# Danio rerio neff1 (Neurofilament light polypeptide)

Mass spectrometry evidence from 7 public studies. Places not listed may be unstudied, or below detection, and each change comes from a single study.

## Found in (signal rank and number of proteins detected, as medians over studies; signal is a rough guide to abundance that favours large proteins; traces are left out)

• medulla oblongata  no. 18 of 580 (1 study)
• tectum and habenula  no. 26 of 720 (1 study)
• larva  no. 350 of 6000 (1 study)
• telencephalon  no. 240 of 700 (1 study)
• larval trunk  no. 760 of 5700 (1 study)
• embryo  no. 1100 of 4600 (2 studies, 960 to 1300)
• eye  no. 1000 of 2700 (1 study)
• sperm  no. 2100 of 4700 (1 study)